**Small molecules in sham-operated mouse kidney three weeks after surgery (negative-ion LC-MS)**

Kidneys were taken from adult male C57BL/6 mice 21 days after sham surgery, the control arm of a unilateral renal ischemia-reperfusion model of the acute-to-chronic kidney disease transition. Methanol extracts were analysed by untargeted reversed-phase LC-MS in negative ion mode, which favours acidic metabolites such as organic acids, nucleotides and fatty acids.

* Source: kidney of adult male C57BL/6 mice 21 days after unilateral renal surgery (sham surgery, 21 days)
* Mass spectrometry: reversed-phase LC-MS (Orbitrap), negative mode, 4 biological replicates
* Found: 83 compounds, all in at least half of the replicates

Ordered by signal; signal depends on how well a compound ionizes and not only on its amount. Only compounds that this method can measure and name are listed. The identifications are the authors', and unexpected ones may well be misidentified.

* Pantothenic acid
* 2-Oxoadipic acid
* Threonine
* gamma-Glutamylcysteine
* Serine
* Tyrosine
* 5-Hydroxyindoleacetic acid
* Arachidic acid
* Docosapentaenoic acid
* Xanthosine
* Glycerol 3-phosphate
* Threonic acid
* Sorbose
* Rumenic acid
* 5-Aminopentanoic acid
* Mannose
* Arabitol
* N-Glycolylneuraminic acid
* Sarcosine
* Glyceric acid
* dGMP
* Caprylic acid
* 3-Hydroxybutyric acid
* Urocanic acid
* Phosphoethanolamine
* Uric acid
* trans-Cinnamic acid
* 5-KETE
* Phenylethylamine
* Methylmalonic acid
* N-Acetylglucosamine
* Guanosine
* 9,10-Epoxyoctadecenoic acid
* 4-Hydroxybenzoic acid
* N-Acetylglutamate semialdehyde
* dGTP
* N-Formylmethionine
* Glucosamine 6-phosphate
* Kynurenic acid
* FMN
* N-Acetylglucosamine 6-phosphate
* 2-Phosphoglyceric acid or 3-Phosphoglyceric acid
* UDP-N-acetylglucosamine
* S-Adenosylhomocysteine
* scyllo-Inositol
* 3-Methyl-2-oxovaleric acid
* Glucose
* myo-Inositol
* 3-Hydroxybenzoic acid
* Citrulline
* Ribose
* Nicotinic acid
* 3,7-Dimethyluric acid
* Phenyllactic acid
* Riboflavin
* Allothreonine
* Gentisic acid
* Phenylpyruvic acid
* Xylonic acid
* Succinic acid
* 2,4,6/3,5-Pentahydroxycyclohexanone
* Homoserine
* Pyruvic acid
* Prostaglandin A2
* 15-Deoxy-delta-12,14-PGJ2
* Xanthurenic acid
* Deoxyinosine
* TXB2
* Guanine
* 12,13-DiHOME
* Lipoxin B4
* Trehalose
* Pyridoxal 5'-phosphate
* Chenodeoxycholic acid
* Prostaglandin H2
* GTP
* Cytidine
* Aspartate semialdehyde
* 9,10-DiHOME
* Citric acid
* dTMP
* Erythrose 4-phosphate
* CMP-N-acetylneuraminic acid

Pantothenic acid (vitamin B5), 2-oxoadipic acid from lysine breakdown, threonine, serine and gamma-glutamylcysteine, the direct precursor of glutathione, are among the leading annotated acids. Nucleotides and sugar phosphates appear lower down, and identifications rest on untargeted spectral matching.